Serine/threonine-protein phosphatase 4 regulatory subunit 3B (PPP4R3B), Homo sapiens (entries 1 to 165 of 330)

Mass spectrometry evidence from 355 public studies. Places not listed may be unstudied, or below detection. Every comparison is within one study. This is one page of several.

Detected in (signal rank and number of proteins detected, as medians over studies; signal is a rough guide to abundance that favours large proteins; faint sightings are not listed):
lymphoma cell lines  #1400 of 9100 (1 study)
iPSC-derived midbrain progenitor cells  #1400 of 6700 (1 study)
Hs 578T cells  #1400 of 5500 (1 study)
hematopoietic stem cells  #1200 of 3500 (1 study)
SaOS-2 cells  #1800 of 7000 (1 study)
MAST109 cells  #2500 of 8700 (1 study)
BT-474 cells  #2100 of 6100 (3 studies, 2100 to 5000)
Mast97 cells  #2600 of 8700 (1 study)
pluripotent stem cells  #2100 of 5600 (1 study)
skeletal muscle fibers  #1600 of 3200 (1 study)
HFFF2 cells (Homo sapiens with Human betaherpesvirus 5)  #2400 of 6800 (1 study)
fibroblasts (Homo sapiens with Human betaherpesvirus 5)  #2500 of 6900 (1 study)
mammary epithelial and breast cancer cell lines  #2000 of 4300 (1 study)
lentoid bodies  #2900 of 8700 (1 study)
neural progenitor cells  #2700 of 7500 (2 studies, 2700 to 2800)
peripheral blood leukemia cells  #2400 of 5600 (3 studies, 2300 to 3600)
MEL202 R625G-DEG cells  #2800 of 7900 (1 study)
U2OS cells  #2600 of 6700 (12 studies, middle half 2000 to 3000)
fibroblasts (Homo sapiens with Murine respirovirus)  #2800 of 7300 (1 study)
SEM cells  #2900 of 8100 (1 study)
NT2-D1 cells  #2300 of 4800 (1 study)
OCI-Ly1 cells  #3000 of 7900 (1 study)
U1 cells (Homo sapiens with Human immunodeficiency virus 1)  #2700 of 6400 (1 study)
GP2d cells  #2600 of 6200 (1 study)
embryonic stem cells  #3200 of 9300 (2 studies, 2500 to 4000)
RKO cells  #2700 of 6700 (2 studies, 2300 to 3200)
BT-20 cells  #3100 of 8100 (1 study)
imBMEP-A cells  #2000 of 3500 (1 study)
K562 cells  #2900 of 7000 (17 studies, middle half 2600 to 3300)
T-REx-293 cells  #3300 of 8900 (1 study)
ventricular zone  #1800 of 2600 (1 study)
WM239A cells  #2900 of 7200 (1 study)
OCI-AML3 cells  #2300 of 4300 (3 studies, 1700 to 3500)
HFFF2 cells  #2900 of 6700 (1 study)
KCNR cells  #3300 of 8700 (1 study)
NALM-6 cells  #3200 of 8100 (1 study)
SeAx cells  #2100 of 3500 (1 study)
AML cells  #2700 of 5700 (3 studies)
RPMI-8226 cells  #2900 of 6200 (2 studies, 2300 to 3400)
leukemic stem/progenitor cells  #3200 of 7800 (1 study)
cancer cell lines  #3000 of 6600 (1 study)
A673 cells  #2900 of 6300 (1 study)
SUM159PT cells  #3000 of 6400 (3 studies, 2400 to 3900)
renal proximal tubular epithelial cells (Homo sapiens with BK polyomavirus)  #3200 of 7500 (1 study)
PC-3 cells  #3100 of 6900 (5 studies, 2200 to 4800)
GAMG cells  #3200 of 7400 (1 study)
mobilized peripheral blood CD34+ cells  #3400 of 8300 (1 study)
MM.1S cells  #3000 of 6400 (6 studies, 2000 to 3800)
Kasumi-1 cells  #2500 of 4500 (3 studies, 2000 to 3700)
urothelial cells  #3300 of 7500 (1 study)
fibroblasts  #3200 of 7000 (2 studies, 2800 to 3500)
renal proximal tubular epithelial cells  #3300 of 7500 (1 study)
RC-K8 cells  #3400 of 7800 (1 study)
A2780 cells  #3300 of 7600 (2 studies, 3000 to 3600)
urothelial cells (Homo sapiens with BK polyomavirus)  #3300 of 7500 (1 study)
KMS-34 cells  #2600 of 4700 (1 study)
MM6 cells  #2900 of 5900 (1 study)
Mono-Mac-6 cells  #3000 of 6000 (1 study)
THP-1 cells  #3000 of 6100 (8 studies, middle half 2700 to 3400)
KBM-7 cells  #3400 of 7500 (1 study)
A549 cells (Homo sapiens with Influenza B virus)  #2800 of 5300 (1 study)
NB4 cells  #3000 of 6000 (1 study)
prostate cancer cells  #3600 of 8400 (2 studies, 2500 to 4700)
IMR-90 cells  #3400 of 7500 (1 study)
mammary xenograft tumor (Homo sapiens with Mus musculus)  #3500 of 8100 (1 study)
T cells  #2900 of 5400 (1 study)
pancreatic cancer cells  #3100 of 6300 (1 study)
JeKo-1 cells  #3000 of 5500 (1 study)
naive pluripotent stem cells  #2600 of 4300 (1 study)
Merkel cell carcinoma xenograft tumor (Homo sapiens with Mus musculus)  #4200 of 11000 (1 study)
KM12SM cells  #3300 of 6700 (1 study)
U937 cells  #3100 of 5800 (5 studies, 2900 to 3300)
A375 cells  #3100 of 6000 (9 studies, middle half 3100 to 3500)
HepG2 cells  #3600 of 7800 (11 studies, middle half 2700 to 4000)
HLE-B3 cells  #2800 of 4600 (1 study)
OCI-AML2 cells  #2900 of 5200 (2 studies, 2700 to 3200)
T47D cells  #3000 of 5300 (2 studies, 2400 to 3600)
PANC-1 cells  #3500 of 7200 (4 studies, 3300 to 4000)
A549 cells (Homo sapiens with Influenza A virus)  #3800 of 8600 (3 studies, 2500 to 3800)
MOLM-13 cells  #3600 of 7600 (2 studies, 3500 to 3700)
Flp-In T-REx 293 cells  #3700 of 8300 (1 study)
pancreatic islets  #2800 of 4700 (1 study)
SKM-1 cells  #3200 of 6000 (1 study)
heart left ventricle  #3100 of 5500 (1 study)
SW480 cells  #3600 of 7400 (6 studies, 1000 to 4500)
HaCaT cells (Homo sapiens with Human alphaherpesvirus 1)  #3200 of 5800 (1 study)
SU.86.86 cells  #3800 of 7900 (1 study)
NCI-H929 cells  #3900 of 8500 (1 study)
PL-21 cells  #3200 of 5700 (1 study)
cultured breast cell line  #3500 of 6900 (1 study)
LNCaP AI cells  #3500 of 6700 (1 study)
HEK293T cells  #3600 of 7300 (17 studies, middle half 3100 to 4600)
neuroblastoma cells  #2600 of 3800 (1 study)
BT-549 cells  #3400 of 6100 (2 studies, 3100 to 3700)
HAP1 cells  #3600 of 7100 (8 studies, middle half 3300 to 3900)
TEX cells  #3500 of 6800 (1 study)
HT-1080 cells  #4000 of 8500 (2 studies, 3300 to 4700)
SIG-M5 cells  #3300 of 5800 (1 study)
LS1034 cells  #3800 of 7900 (1 study)
MCF7 cells  #3600 of 6900 (10 studies, middle half 2700 to 4300)
KM12C cells  #3600 of 6800 (1 study)
SH-SY5Y cells  #4000 of 8400 (9 studies, middle half 3100 to 4500)
LX-2 cells  #3800 of 7300 (2 studies, 3300 to 4200)
foreskin fibroblasts  #4200 of 9000 (1 study)
ML-2 cells  #3400 of 5800 (1 study)
HFFF-TERT fibroblasts (Homo sapiens with Human betaherpesvirus 5)  #3900 of 7800 (1 study)
OPM-2 cells  #4000 of 8100 (1 study)
K029A cells  #3600 of 6600 (1 study)
OCI-AML5 cells  #3400 of 5900 (1 study)
colorectal tumor  #4000 of 8000 (2 studies, 1900 to 6100)
MIA PaCa-2 cells  #3600 of 6500 (4 studies, 2800 to 5000)
SCaBER cells  #3300 of 5400 (1 study)
SK-MEL-28 cells  #4700 of 11000 (1 study)
peripheral blood AML blasts  #3400 of 5500 (1 study)
ovarian clear cell carcinoma cells  #3500 of 6100 (1 study)
A549 cells  #3900 of 7400 (13 studies, middle half 3300 to 4300)
HMC3 cells  #4100 of 8200 (1 study)
dermal microvascular endothelial cells  #3700 of 6700 (2 studies, 3300 to 4200)
GSC456 glioblastoma stem cells  #3800 of 7000 (1 study)
liver  #3500 of 6000 (2 studies, 2700 to 4300)
Jurkat cells  #3900 of 7500 (9 studies, middle half 3900 to 4400)
induced neurons  #4100 of 7800 (2 studies, 1900 to 6200)
KG-1 cells  #3600 of 6000 (1 study)
NCI-H1568 cells  #3900 of 7200 (1 study)
intestinal epithelial cell monolayers  #3400 of 5500 (1 study)
TIG-3 cells  #3800 of 6700 (1 study)
lung tumor  #3800 of 6600 (2 studies, 3000 to 4600)
Ishikawa cells  #3800 of 6800 (1 study)
EOL-1 cells  #3500 of 5900 (1 study)
Caco-2 cells  #3900 of 7100 (2 studies, 3600 to 4300)
SNU-C5 cells (Homo sapiens with Escherichia coli)  #4500 of 9100 (1 study)
H460 cells  #3800 of 6500 (1 study)
cancer-associated fibroblasts  #3700 of 6400 (1 study)
MDA-MB-468 cells  #3900 of 6700 (3 studies, 3600 to 4700)
embryoid bodies  #4600 of 9500 (1 study)
PLB-985 cells  #3600 of 5900 (1 study)
MCF10A cells  #4300 of 8300 (2 studies, 3600 to 5000)
LP-1 cells  #4300 of 8100 (1 study)
cultured cancer cells  #4300 of 8300 (1 study)
22Rv1 cells  #3800 of 6300 (4 studies, 3100 to 4800)
telencephalic organoids  #3700 of 5900 (1 study)
HEL cells  #3500 of 5500 (1 study)
1321N1 cells  #5000 of 11000 (1 study)
A549 cells (Homo sapiens with Simian adenovirus Y25 with Severe acute respiratory syndrome coronavirus 2)  #3800 of 6400 (1 study)
hTERT RPE-1 cells  #4200 of 7800 (2 studies, 4200 to 4300)
Ramos cells  #3900 of 6600 (3 studies, 2400 to 4000)
stem cell-derived cerebral organoids  #3600 of 5600 (1 study)
CD4+ T cells  #4200 of 7700 (2 studies, 3300 to 5200)
T24 cells  #4200 of 7700 (2 studies, 3500 to 4900)
neural stem cells  #4400 of 8400 (2 studies, 3700 to 5100)
melanoma cells  #4200 of 7400 (1 study)
SNU-C5 cells  #4300 of 8000 (1 study)
colon cancer cells  #3800 of 6100 (1 study)
OV81.2 cells  #4100 of 7200 (1 study)
SD-1 cells  #3700 of 5700 (1 study)
HFFF-TERT fibroblasts (Homo sapiens with human cytomegalovirus)  #4200 of 7300 (1 study)
HT-29 cells  #4500 of 8300 (4 studies, 3600 to 4900)
VCaP cells  #3900 of 6300 (2 studies, 3700 to 4100)
OVCAR-8 cells  #4000 of 6600 (1 study)
naive T cells  #3600 of 5400 (1 study)
placenta barrier model  #4100 of 7000 (1 study)
T-ALL cells  #4300 of 7500 (1 study)
HaCaT cells  #4300 of 7700 (2 studies, 3200 to 5500)
SET-2 cells  #3800 of 5900 (1 study)
RS4;11 cells  #3800 of 5800 (1 study)